**Thiamine-triphosphatase (THTPA), Bos taurus**

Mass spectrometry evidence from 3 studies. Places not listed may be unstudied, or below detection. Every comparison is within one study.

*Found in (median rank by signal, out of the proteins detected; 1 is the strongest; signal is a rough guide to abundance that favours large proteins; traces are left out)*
* arcuate nucleus | no. 1200 of 4300 (1 study)
* kidney | no. 1900 of 5200 (1 study)
* anterior pituitary | no. 2200 of 3800 (1 study)